**dod-17, Downstream Of DAF-16 (Regulated by DAF-16), Caenorhabditis elegans**

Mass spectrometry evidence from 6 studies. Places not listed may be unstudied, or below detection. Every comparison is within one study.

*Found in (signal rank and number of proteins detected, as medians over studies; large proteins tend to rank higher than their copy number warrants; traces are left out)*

- young adult	no. 2800 of 5400 (1 study)
- whole body	no. 2800 of 5100 (2 studies, 2400 to 3300)
- whole animal	no. 3300 of 5500 (2 studies, 3100 to 3500)

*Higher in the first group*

- whole L1 larvae of Caenorhabditis elegans (wild type N2) | UV-B (60 mJ/cm2, 6 h) vs mock treatment | 2.6x (n=5)
- whole L1 larvae of Caenorhabditis elegans lin-52(n771) mutants | UV-B (60 mJ/cm2, 6 h) vs mock treatment | 2.6x (n=5)
- whole adult Caenorhabditis elegans worms fed E. coli HT115 | tif-1A RNAi vs control RNAi at adult day 12 | quantified only in tif-1A day 12 (n=5)
- 1-day-old adult Caenorhabditis elegans wild-type worms | cisplatin (300 ug/ml, 6 h) vs untreated | 1.4x (n=4)

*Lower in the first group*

- whole Caenorhabditis elegans worms | ufd-3 mutant vs wild type | 1.5x (n=3)
- whole adult Caenorhabditis elegans worms fed E. coli HT115 | adult day 12 vs adult day 2, both control RNAi | quantified only in control day 2 (n=5)